Title: CG10220, RH47216p in Drosophila melanogaster [A1Z9W2]

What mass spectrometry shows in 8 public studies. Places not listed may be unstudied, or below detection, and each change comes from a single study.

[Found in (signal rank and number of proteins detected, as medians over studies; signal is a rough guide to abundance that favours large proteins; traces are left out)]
- flight muscle; #1200 of 2200 (1 study)
- larva; #2300 of 5100 (2 studies, 1900 to 2700)
- prepupa; #2800 of 6900 (1 study)
- head; #2800 of 5800 (2 studies, 2700 to 2900)
- testis; #3300 of 5700 (1 study)

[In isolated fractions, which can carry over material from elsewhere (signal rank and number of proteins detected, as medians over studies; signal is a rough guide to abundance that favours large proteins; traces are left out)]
- Kc167 cells, nucleus; #1000 of 3600 (1 study)

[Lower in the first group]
- P. entomophila infection (16 h) vs uninfected, in dissected guts of adult female Drosophila melanogaster: 1.5-fold (n=5)